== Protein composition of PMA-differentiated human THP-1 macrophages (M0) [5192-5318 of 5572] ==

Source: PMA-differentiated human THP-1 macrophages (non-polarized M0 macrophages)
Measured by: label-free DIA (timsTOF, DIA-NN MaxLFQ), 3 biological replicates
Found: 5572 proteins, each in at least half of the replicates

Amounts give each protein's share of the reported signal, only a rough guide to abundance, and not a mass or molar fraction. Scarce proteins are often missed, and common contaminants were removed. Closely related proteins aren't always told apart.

SUDS3  7.1 ppm
AKAP13  7 ppm
N4BP1  7 ppm
RETREG3  7 ppm
WDR83  7 ppm
ORM1  7 ppm
RIOK1  7 ppm
KLHDC4  7 ppm
MRGBP  7 ppm
ZDHHC21  7 ppm
TNRC6B  7 ppm
RCN3  7 ppm
BUB1  7 ppm
SNX13  7 ppm
NFATC1  6.9 ppm
TAOK2  6.9 ppm
MED21  6.9 ppm
PDE4DIP  6.9 ppm
UEVLD  6.9 ppm
PDE3B  6.9 ppm
CLK2  6.9 ppm
ABHD6  6.9 ppm
ENDOD1  6.8 ppm
MIS12  6.8 ppm
NQO2  6.8 ppm
TEX30  6.8 ppm
CIZ1  6.8 ppm
MDC1  6.8 ppm
CAMK2G  6.8 ppm
GPATCH11  6.7 ppm
EAF1  6.7 ppm
BMI1  6.7 ppm
CPEB4/CPEB2/CPEB3  6.7 ppm
NFATC2IP  6.7 ppm
YTHDF1  6.7 ppm
MEF2C  6.7 ppm
MFSD8  6.7 ppm
ZNF512B  6.7 ppm
PLCG1  6.7 ppm
ATF3  6.7 ppm
PAN2  6.6 ppm
PFKFB3  6.6 ppm
NAT14  6.6 ppm
NFATC2  6.6 ppm
PRKD2  6.5 ppm
CALCOCO2  6.5 ppm
NOTCH1  6.5 ppm
CCDC174  6.5 ppm
MTMR10  6.5 ppm
SIRT1  6.5 ppm
GDAP1  6.5 ppm
LIN7C  6.5 ppm
NCOR2  6.5 ppm
TUBGCP5  6.5 ppm
PPP1R11  6.5 ppm
KHDC4  6.5 ppm
PHACTR4  6.4 ppm
RAP2A  6.4 ppm
PPP1R3G  6.4 ppm
CFAP298  6.4 ppm
GCC1  6.4 ppm
EPB41  6.4 ppm
LIN37  6.4 ppm
AKAP11  6.4 ppm
PSMG3  6.4 ppm
CDKAL1  6.4 ppm
AP4E1  6.4 ppm
PAG1  6.4 ppm
HDDC3  6.3 ppm
SH3BP5L  6.3 ppm
TRPM7  6.3 ppm
PIKFYVE  6.3 ppm
CD86  6.3 ppm
TTI2  6.3 ppm
RSRC2  6.3 ppm
HEATR5A  6.3 ppm
SCYL3  6.3 ppm
ERI1  6.2 ppm
MEA1  6.2 ppm
BORCS8  6.2 ppm
VPS13A  6.2 ppm
NEK6  6.2 ppm
REEP4  6.2 ppm
EPG5  6.2 ppm
TSEN54  6.2 ppm
MED13  6.2 ppm
CEP192  6.1 ppm
UBL7  6.1 ppm
NEK3  6.1 ppm
BOLA3  6.1 ppm
ZBTB7B  6.1 ppm
NDOR1  6.1 ppm
CDYL  6.1 ppm
ABITRAM  6.1 ppm
CBX4  6.1 ppm
SURF2  6.1 ppm
DAPK3  6.1 ppm
NOL8  6 ppm
YY1AP1  6 ppm
DIP2A  6 ppm
RPP21  6 ppm
ARL2BP  6 ppm
DNAJA4  6 ppm
DNMT3A  6 ppm
MALSU1  6 ppm
BTD  6 ppm
CRADD  5.9 ppm
LPIN2  5.9 ppm
IL1RAP  5.9 ppm
UNK  5.9 ppm
STK39  5.9 ppm
PDCD2  5.8 ppm
SRBD1  5.8 ppm
WASHC2C  5.8 ppm
MRTFA  5.8 ppm
DCAF10  5.8 ppm
LDB1  5.8 ppm
CAMKK2  5.7 ppm
NDUFAF7  5.7 ppm
KDM3A  5.7 ppm
PRMT7  5.7 ppm
C19orf25  5.7 ppm
HAUS1  5.7 ppm
KATNB1  5.7 ppm
UBTD1  5.7 ppm
XPR1  5.7 ppm
NCOA7  5.7 ppm